## Schizosaccharomyces pombe trm112, Multifunctional methyltransferase subunit trm112

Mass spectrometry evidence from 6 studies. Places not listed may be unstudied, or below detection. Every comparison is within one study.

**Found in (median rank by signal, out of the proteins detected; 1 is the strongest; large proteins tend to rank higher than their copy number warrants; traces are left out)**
cultured cells | rank 1000 of 2400 (4 studies, 810 to 1400)

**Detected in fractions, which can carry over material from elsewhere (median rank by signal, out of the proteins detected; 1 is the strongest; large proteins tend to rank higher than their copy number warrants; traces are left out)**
cultured cells, culture medium | rank 820 of 2800 (1 study)

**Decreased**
thiamine (6 h, slp1 repression) vs 0 h [fission yeast p41-nmt1:slp1 cells grown in EMM]: 1.9-fold (n=4)
phosphate-free medium for 4 h vs before starvation [Schizosaccharomyces pombe whole-cell lysates]: 1.5-fold
phosphate-free medium for 8 h vs before starvation [Schizosaccharomyces pombe whole-cell lysates]: 1.8-fold
phosphate-free medium for 12 h vs before starvation [Schizosaccharomyces pombe whole-cell lysates]: 1.7-fold
phosphate-free medium for 24 h vs before starvation [Schizosaccharomyces pombe whole-cell lysates]: 2-fold